Title: lytD Beta-N-acetylglucosaminidase, Bacillus subtilis

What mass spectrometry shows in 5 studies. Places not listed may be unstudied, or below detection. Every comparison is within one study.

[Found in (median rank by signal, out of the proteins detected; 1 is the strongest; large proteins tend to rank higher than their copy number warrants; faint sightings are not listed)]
- cultured cells: no. 1200 of 1900 (2 studies, 990 to 1300)
- pellicle biofilm: no. 1600 of 2500 (1 study)

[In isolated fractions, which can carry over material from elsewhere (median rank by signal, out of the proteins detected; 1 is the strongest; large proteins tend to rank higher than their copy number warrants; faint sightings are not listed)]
- cultured cells, culture medium: no. 28 of 120 (1 study)

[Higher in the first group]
- 3% ethanol (60 min) vs untreated, in rsbRA/rsbS stop-codon strain [Bacillus subtilis PY79 cells with stop codons in rsbRA and rsbS and deletion of other stressosome components]: 1.8x (n=3)

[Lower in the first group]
- rsbRA and rsbS stop codons with other stressosome component deletions vs wild type, untreated [Bacillus subtilis PY79 cells with stop codons in rsbRA and rsbS and deletion of other stressosome components vs Bacillus subtilis PY79 wild-type cells]: 1.6x (n=3)